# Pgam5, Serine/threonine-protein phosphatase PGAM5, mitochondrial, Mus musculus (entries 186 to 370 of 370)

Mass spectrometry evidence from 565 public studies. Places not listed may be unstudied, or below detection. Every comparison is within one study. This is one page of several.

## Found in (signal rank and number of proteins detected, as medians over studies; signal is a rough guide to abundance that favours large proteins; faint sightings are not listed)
  muscle | no. 2000 of 3500 (2 studies, 1900 to 2000)
  T-cell blasts | no. 2200 of 4100 (1 study)
  medial prefrontal cortex | no. 1600 of 2400 (1 study)
  hepatocytes | no. 2900 of 7100 (2 studies, 2600 to 3100)
  left ventricle | no. 2400 of 4900 (4 studies, 2100 to 3300)
  mast cells | no. 2800 of 6600 (1 study)
  olfactory bulb | no. 2100 of 3600 (3 studies, 1600 to 3000)
  pericytes | no. 2400 of 5000 (1 study)
  back skin | no. 2100 of 3600 (1 study)
  heart | no. 2300 of 4600 (11 studies, middle half 1700 to 3200)
  liver | no. 2500 of 5200 (59 studies, middle half 2000 to 2900)
  colon (Mus musculus with Citrobacter rodentium) | no. 2400 of 4700 (1 study)
  circle of Willis | no. 2200 of 4000 (1 study)
  bone marrow pro/pre-B cells | no. 2300 of 4200 (1 study)
  preosteoclasts | no. 2600 of 5600 (1 study)
  thoracic aorta | no. 3200 of 7900 (1 study)
  tibialis anterior muscle | no. 1900 of 3000 (1 study)
  muscle satellite cells | no. 1800 of 2700 (1 study)
  ML-1 cells | no. 3000 of 7000 (1 study)
  Hepa 1-6 cells | no. 2800 of 6100 (2 studies, 2300 to 3300)
  calvarial osteoblasts | no. 2500 of 4800 (1 study)
  natural killer cells | no. 2400 of 4600 (2 studies, 1700 to 3200)
  alveolar type 2 cells | no. 2200 of 3700 (1 study)
  granulosa cells | no. 2100 of 3200 (1 study)
  preCFU-E bone marrow progenitors | no. 2400 of 4400 (1 study)
  striatum | no. 2700 of 5700 (7 studies, 1600 to 3500)
  glomerulus | no. 2600 of 5100 (4 studies, 1200 to 4400)
  muscle stem cells | no. 2800 of 5900 (2 studies, 2600 to 3000)
  embryo head | no. 3100 of 7400 (1 study)
  iKras PDAC cells | no. 2600 of 5100 (1 study)
  ileum | no. 2900 of 6100 (1 study)
  Th2 cells | no. 3200 of 7200 (2 studies, 2200 to 4100)
  stomach | no. 3300 of 7700 (3 studies, 3000 to 3900)
  AML cells | no. 2800 of 5600 (1 study)
  microglia | no. 3000 of 6100 (8 studies, middle half 2800 to 3100)
  peritoneal exudate cells | no. 2600 of 4700 (1 study)
  blood myeloid cells | no. 3000 of 6000 (1 study)
  hippocampal CA pyramidal cell layer | no. 2300 of 3800 (1 study)
  lung neutrophils | no. 2400 of 3800 (1 study)
  Ba/F3 cells | no. 2800 of 5300 (2 studies)
  spinal cord stem cell cultures | no. 2700 of 4900 (1 study)
  kidney | no. 3100 of 6300 (12 studies, middle half 2900 to 3800)
  pelvis | no. 3100 of 6100 (1 study)
  MH22a cells | no. 3100 of 6300 (1 study)
  B16 cells | no. 3000 of 5600 (1 study)
  adipose tissue | no. 3200 of 6500 (1 study)
  proximal colon | no. 3100 of 5900 (1 study)
  subcutaneous white adipose tissue | no. 3100 of 6100 (3 studies, 1800 to 4200)
  cortex | no. 2700 of 4200 (3 studies, 1400 to 3200)
  distal colon | no. 3200 of 6000 (1 study)
  nucleus pulposus | no. 2700 of 4300 (1 study)
  peritoneal macrophages | no. 3400 of 6800 (1 study)
  fetal liver HSPCs | no. 2600 of 3800 (1 study)
  Hoxb8 progenitor cells | no. 2900 of 4800 (1 study)
  sciatic nerve | no. 3600 of 7000 (3 studies, 2900 to 4000)
  bone marrow inflammatory monocytes | no. 3500 of 6700 (1 study)
  epididymal white adipose tissue | no. 3200 of 5500 (4 studies, 2500 to 3700)
  pancreas | no. 3900 of 7900 (1 study)
  femur | no. 3400 of 6200 (1 study)
  pancreatic epithelial cells | no. 3200 of 5400 (1 study)
  forebrain | no. 3900 of 7600 (1 study)
  brown adipose tissue | no. 3400 of 5700 (4 studies, 2800 to 3700)
  lung | no. 3800 of 6800 (8 studies, middle half 2800 to 4200)
  forearm bone | no. 3900 of 6400 (1 study)
  brain endothelial cells | no. 4200 of 6400 (2 studies, 3700 to 4600)
  astrocytes | no. 4100 of 6200 (1 study)
  mammary xenograft tumor (Homo sapiens with Mus musculus) | no. 4800 of 8300 (1 study)
  intestine | no. 4600 of 7600 (3 studies, 2200 to 5100)
  hippocampal graft (Homo sapiens with Mus musculus) | no. 5100 of 7600 (1 study)

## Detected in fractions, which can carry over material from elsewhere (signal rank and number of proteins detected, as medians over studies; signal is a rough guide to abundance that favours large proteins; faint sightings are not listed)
  GT1-7 cells, light organelle pellet | no. 420 of 3500 (1 study)
  C2C12 cells, nucleus | no. 540 of 5800 (1 study)
  macrophages, ribosomes | no. 270 of 1400 (1 study)
  brown adipocytes, mitochondria | no. 460 of 3200 (1 study)
  prefrontal cortex, synaptic membranes | no. 510 of 3100 (1 study)
  GT1-7 cells, mitochondria | no. 580 of 3400 (1 study)
  striatum, synaptic membranes | no. 490 of 2400 (1 study)
  neocortex, polysomes | no. 460 of 2000 (1 study)
  hippocampus, synaptosomes | no. 720 of 4900 (4 studies, 630 to 1500)
  mesothelial cells, membranes | no. 820 of 6000 (1 study)
  heart, mitochondria | no. 390 of 1300 (3 studies, 390 to 720)
  cortical neuron soma, soma | no. 850 of 5800 (1 study)
  cerebral cortex, synaptoneurosomes | no. 1100 of 8600 (1 study)
  Engelbreth-Holm-Swarm sarcoma, extracellular matrix | no. 470 of 1600 (1 study)
  cerebral cortex, synaptosomes | no. 1100 of 6400 (2 studies, 570 to 1500)
  small intestinal epithelial cells, membranes | no. 1100 of 6400 (1 study)
  stem cells, chromatin | no. 930 of 4300 (1 study)
  cortical neuron neurites, neurites | no. 980 of 4500 (1 study)
  inferior colliculus, synaptosome-enriched P2 fraction | no. 1000 of 4700 (1 study)
  retina photoreceptor segments, photoreceptor segments | no. 820 of 3000 (1 study)
  bone marrow, membranes | no. 1500 of 8500 (1 study)
  retina, membranes | no. 1100 of 4200 (1 study)
  embryonic stem cells, nucleus | no. 1400 of 6700 (1 study)
  brain, membranes | no. 1100 of 3900 (1 study)
  pluripotent stem cells, chromatin | no. 1400 of 5600 (1 study)
  striatum, synaptosomes | no. 2300 of 7800 (1 study)

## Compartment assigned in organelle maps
  mitochondrion | primary neurons, RAW264.7 cells

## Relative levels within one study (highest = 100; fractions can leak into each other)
  BV-2 cells 100, cultured microglia 57, microglia 34
  cerebral cortex 100, hippocampus 88, cerebellum 48
  brain 100, gonadal adipose tissue 75, subcutaneous white adipose tissue 75, skeletal muscle 72, down to lung 23
  dorsal spinal cord 100, paw skin 77, dorsal root ganglion 61, sciatic nerve 34
  fractions of 4T1 cells: blebbisomes 100, 2800 g pellet 37, motile vesicles 17, large extracellular vesicles 13, down to small extracellular vesicles 3

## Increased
  LPS + IL-4 stimulation vs naive, in primary B cells from mouse lymph nodes, activated in culture: 1.5x (n=3)
  LPS and IL-4 (24 h) vs naive, in CD19+ B cells sorted from lymph nodes of adult C57BL/6 mice: 1.8x (n=3)
  TLR9 ligand added vs none, in wild-type B cells stimulated with anti-IgM and anti-CD40, in splenic CD23+ B cells from mice, purified and stimulated in vitro: 1.4x (n=4)
  TLR9 ligand added vs none, in Rock1 knockout B cells stimulated with anti-IgM and anti-CD40, in splenic CD23+ B cells from mice, purified and stimulated in vitro: 1.3x (n=4)
  anti-CD40 + IL-4 (40 h) vs naive, in B cells purified from lymph nodes of adult C57BL/6 mice: 2.3x (n=3)
  anti-IgM (40 h) vs naive, in B cells purified from lymph nodes of adult C57BL/6 mice: 1.8x (n=3)
  anti-IgM + anti-CD40 (40 h) vs naive, in B cells purified from lymph nodes of adult C57BL/6 mice: 2x (n=3)
  anti-IgM + anti-CD40 + IL-4 (40 h) vs naive, in B cells purified from lymph nodes of adult C57BL/6 mice: 2.3x (n=3)
  anti-IgM + IL-4 (40 h) vs naive, in B cells purified from lymph nodes of adult C57BL/6 mice: 2.1x (n=3)
  Compound 27 Elovl1 inhibitor (7 days) vs vehicle, in membrane fraction of bone marrow cells from INR leukemic mice co-cultured with bone marrow endothelial cells: 2.1x (n=3)
  Emc3 knockout vs floxed control, in brown adipose tissue of mice: 2.7x (n=3)
  epithelial Dhps deletion vs floxed control, both infected with Citrobacter rodentium, in isolated colonic epithelial cells of mice: 2x (n=3)
  wild-type C. rodentium-attached cells (6 dpi) vs uninfected, in EpCAM+ colonic epithelial cells sorted from distal colon of C57BL/6 mice: 1.6x (n=3)
  CRM12 C. rodentium-attached cells (6 dpi) vs uninfected, in EpCAM+ colonic epithelial cells sorted from distal colon of C57BL/6 mice: 1.4x (n=3)
  CYLD-deficient vs wild-type, day 4 of reprogramming, in mouse embryonic fibroblasts and early iPSC colonies during reprogramming with Yamanaka factors: 1.5x (n=3)
  RDEB vs wild type, 3-4 weeks old, in forepaws of mice: 2.3x (n=3)
  muscle-specific Taz knockout vs wild type, both on high-fat control diet, in gastrocnemius muscle of adult male mice: 2x (n=5)
  muscle-specific Taz knockout vs wild type, both on high-fat diet with fish oil, in gastrocnemius muscle of adult male mice: 1.9x (n=4)
  COX10 knockout vs wild type, in gastrocnemius muscle of adult male mice: 2.2x (n=3)
  Ssbp1 knockout vs control, in ultrapure mitochondria isolated from hearts of 11-week-old mice: 1.6x (n=5)
  Ssbp1 knockout vs control, in ultrapure mitochondria isolated from hearts of 17-week-old mice: 2.2x (n=5)
  heterozygous Chchd10 mutant knock-in vs wild type, in heart tissue of mice: 1.3x (n=4)
  cardiac-specific Cox10 knockout vs wild type, in heart of young mice: 2.1x (n=5)
  Polrmt knockout vs control, in Percoll-purified mitochondria from hearts of mice: 3.7x (n=9)
  Lrpprc knockout vs control, in Percoll-purified mitochondria from hearts of mice: 3.3x (n=3)
  Lrpprc knockout vs control at 7 weeks of age, in Percoll-purified mitochondria from hearts of mice: 1.8x (n=4)
  LPS (24 h) vs untreated, in immortalized mouse macrophages (wild type): 1.5x (n=3)
  wild-type Citrobacter rodentium infection vs uninfected, in intestinal epithelial cells isolated from the colon of mice: 1.6x (n=2)
  ischemia-reperfusion injury vs sham, both on control diet, in kidney of male mice: 1.6x (n=3)
  DEN-induced tumor vs saline-treated liver, in mitochondria isolated from liver of adult C3H/HeJ mice: 8.9x (n=8)
  IMT vs vehicle, both on a chow diet, in ultrapure mitochondria isolated from liver of adult male C57BL/6N mice on a chow diet: 1.6x (n=3)
  liver-specific Lonp1 knockout vs wild type, in liver of mice: 2.1x (n=3)
  high-fat diet vs low-fat diet, in liver of mice: 1.8x (n=5)
  bleomycin-induced fibrosis at day 28 vs healthy day 0, in lung tissue of mice: 1.5x (n=4)
  32 °C vs 37 °C, both in 350 mOsm/l medium, in quiescent primary lung fibroblasts from mice, grown to confluence in culture: 1.3x (n=2)
  osmotic stress (sucrose 450 mosm/L, 24 h) vs control medium, both mock transfected, in mouse embryonic fibroblast (MEF) cells: 1.5x (n=5)
  valinomycin vs vehicle, in mouse NIH-3T3 fibroblasts: 1.8x (n=3)
  Mfn2 knockout vs control, at 8 weeks, in YFP-high sorted Purkinje neurons of mice: 3.4x (n=3)

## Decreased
  sorafenib vs DMSO, in C2C12 mouse myotubes: 1.5x (n=3)
  APP/PS1 transgenic vs wild type, in cerebellum of 2.5-month-old mice: 1.3x (n=4)
  ZNG1 mutant vs wild type, both with Beng50, in cultured mouse cells with mutant ZNG1 vs cultured mouse cells with wild-type ZNG1: 1.7x (n=4)
  Usp30 knockout vs wild type, IL-2 maintained, in in vitro activated cytotoxic T lymphocytes from mouse, maintained in IL-2: 3.8x (n=4)
  Usp30 knockout vs wild type, both restimulated with anti-CD3 for 4.5 h, in in vitro activated cytotoxic T lymphocytes from mouse, maintained in IL-2: 3.9x (n=4)
  Usp30 knockout vs wild type, both restimulated with anti-CD3 for 4.5 h plus cycloheximide, in in vitro activated cytotoxic T lymphocytes from mouse, maintained in IL-2: 4.2x (n=4)
  day 4 neutrophils vs day 0 progenitors, control cells, in neutrophils differentiated from mouse Hoxb8 cells for 4 days vs mouse Hoxb8 cell-derived progenitors, before differentiation: 1.9x (n=3)
  differentiated enterocyte-like state (Wnt inhibition with IWP-2) vs crypt-like state (Wnt stimulation with CHIR99021), in mini-gut organoids grown from mouse Lgr5+ intestinal stem cells in Matrigel: 1.5x (n=3)
  differentiated (Wnt inhibition, IWP-2) vs crypt-like (Wnt stimulation, CHIR99021), in mini-gut organoids grown in Matrigel from mouse Lgr5+ intestinal stem cells: 1.5x (n=3)
  4 weeks vs 1 week of age, in kidney of C57BL/6J mice: 2.3x (n=10)
  polypharmacy vs control, old females, in left ventricle of old female C57BL/6JArc mice: 1.6x (n=5)
  postnatal day 1 vs embryonic day 15.5, wild type, in whole lenses of postnatal day 1 C57BL/6J mice vs whole lenses of embryonic day 15.5 C57BL/6J mice: 1.3x (n=3)
  4 weeks vs 1 week of age, in liver of C57BL/6J mice: 1.8x (n=10)
  IL-4 vs untreated, in cultured primary mouse mast cells: 1.7x (n=4)
  IgE and IL-4 vs untreated, in cultured primary mouse mast cells: 1.6x (n=4)
  IL-4 and IL-33 vs untreated, in cultured primary mouse mast cells: 2x (n=4)
  IgE, IL-4 and IL-33 vs untreated, in cultured primary mouse mast cells: 1.6x (n=4)
  IFN-γ activation vs resting, in phagosomes isolated from RAW264.7 mouse macrophages: 2.2x (n=3)

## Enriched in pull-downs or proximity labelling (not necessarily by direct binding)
  PKA phospho-substrate antibody pull-down vs IgG control, in anti-PKA phospho-substrate (RRXS/T) pull-downs from wild-type mouse brain: quantified only in PKA substrate IP (n=4)
  MECP2 BioID pull-down vs luciferase BioID control, in BioID streptavidin pull-downs from cultured mouse cortical neurons: 3.4x (n=3)
  AMPK-alpha pull-down vs normal IgG pull-down, after sham injury, in immunoprecipitates from lysed sciatic dorsal root ganglia of adult mice: 6.9x (n=2)
  HDAC1-FLAG pull-down vs control pull-down, in anti-FLAG pull-downs from mouse embryonic fibroblasts: 2.3x (n=4)
  ATG7(2) pull-down vs empty vector pull-down, in anti-FLAG pull-downs from Atg7 knockout mouse embryonic fibroblasts: 7.2x (n=3)
  FLAG-Eif4a2 isoform 1 pull-down vs empty FLAG vector, in anti-FLAG pull-downs from Eif4a2-knockout mouse embryonic stem cells: 5.7x (n=3)
  KLF5 antibody pull-down vs IgG control, in anti-KLF5 and control IgG immunoprecipitations from mouse E14 embryonic stem cells: quantified only in ESC KLF5 (n=3)
  pSer2-RNAPII pull-down vs IgG control, in anti-pSer2-RNAPII immunoprecipitates from mouse embryonic fibroblasts vs anti-IgG control immunoprecipitates from mouse embryonic fibroblasts: quantified only in pSer2-RNAPII IP (n=3)
  wild-type SFPQ pull-down vs empty vector, in co-immunoprecipitations from mouse N2A cells expressing HA-tagged human SFPQ variants or empty vector: 2.2x (n=4)
  Biotin-pd7SK pull-down vs scrambled Biotin-scr control, in streptavidin pull-downs with biotinylated RNA oligonucleotides from lysate of mouse NSC-34 cells: 2.9x (n=3)
  KLF5 antibody pull-down vs IgG control, in anti-KLF5 and control IgG immunoprecipitations from mouse trophoblast stem cells: quantified only in TSC KLF5 (n=3)

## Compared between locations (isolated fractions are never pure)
  MoVes vs small EVs, in extracellular vesicles from mouse 4T1 breast cancer cells: 7.1x higher (n=3)
  cerebellum vs hippocampus, males, in Mus musculus synaptic membranes: 4.5x lower (n=4)
  cerebellum vs frontal cortex, in Mus musculus: 1.6x lower (n=8)
  dorsal spinal cord vs dorsal root ganglia, in Mus musculus: 1.7x higher (n=6)
  kidney vs brain, in Mus musculus: 1.6x lower (n=2)
  kidney vs liver, ZT7, in Mus musculus nuclear extract: 2.9x lower (n=3)
  left atrium vs left ventricle, in heart tissue of mice: 1.8x higher (n=3)
  liver vs brain, in Mus musculus: 1.5x lower (n=2)
  mesangial cells vs endothelial cells, in Mus musculus: 2.3x lower (n=5)
  nucleus vs cytosol, in mouse neural stem cells: 1.6x higher (n=4)
  sorted mast cells vs total peritoneal exudate cells, in Mus musculus: 5.6x higher (n=6)
  podocytes vs endothelial cells, in Mus musculus: 1.9x lower (n=5)
  preCFU-E vs preMegE, both wild type, in Mus musculus: 1.6x higher (n=3)
  outer nuclear layer vs photoreceptor segments, in control mice, in Mus musculus: 10x lower (n=6)
  exosomes vs parental cell lysate, in Mus musculus T-cell blasts: 3.1x lower (n=3)

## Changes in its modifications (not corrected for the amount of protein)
  S79 phosphorylation (Q8BX10): HBSS starvation (1 h) vs fed DMEM, in ULK1-re-expressing cells, in ULK1/ULK2 double knockout mouse embryonic fibroblasts: 2x higher (n=5)
  S79 phosphorylation (Q8BX10): day 3 vs day 1 after plating, Erk1 R84S, in mouse NIH3T3 cell clones stably expressing human Erk1: 2.9x higher (n=3)